60S ribosomal protein L13a isoform 1 (NP_001230997.1) in Sus scrofa

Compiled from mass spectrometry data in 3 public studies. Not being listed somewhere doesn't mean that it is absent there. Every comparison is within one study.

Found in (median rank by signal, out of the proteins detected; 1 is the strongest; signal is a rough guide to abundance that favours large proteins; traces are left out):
• muscle satellite cells; #180 of 2700 (1 study)
• skeletal muscle; #750 of 1800 (2 studies, 700 to 800)
• biceps femoris muscle; #630 of 910 (1 study)
• heart; #990 of 1700 (1 study)